Title: Targeted nucleotide profile of gastrocnemius from sedentary adult male Fischer 344 rats

These are sedentary control rats, six-month-old males, from an endurance exercise study in which other animals ran on a treadmill five days a week for eight weeks. The controls were placed on a treadmill set to zero speed for 15 minutes on the same schedule. Their gastrocnemius, a mixed-fibre calf muscle, was powdered and measured for nucleotides, nucleotide sugars, NAD-related cofactors and purine pathway intermediates.

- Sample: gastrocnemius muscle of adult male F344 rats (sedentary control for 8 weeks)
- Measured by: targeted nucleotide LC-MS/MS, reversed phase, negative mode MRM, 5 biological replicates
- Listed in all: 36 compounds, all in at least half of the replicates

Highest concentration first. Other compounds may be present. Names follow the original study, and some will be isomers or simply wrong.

ATP; NAD+; ADP; UTP; GTP; AMP; CTP; Adenine; NADP+; UDP-galactose; GDP; ADP-ribose; IMP; NMN; GDP-mannose; UDP; NADH; UMP; GMP; 5'-Methylthioadenosine; CDP; dCTP; dATP; Guanosine; Hypoxanthine: found in 3 of 5; S-Adenosylhomocysteine; dTTP; NADPH; CMP: found in 3 of 5; Guanine.
ZMP: found in 3 of 5; PRPP; XMP; NaMN: found in 3 of 5; S-AMP; AICAR: found in 4 of 5.

Adenine nucleotides dominate the panel, with ATP well above ADP and AMP. NAD+ exceeds NADH by more than a hundredfold, and the purine pathway intermediates ZMP, AICAR and XMP sit near the bottom.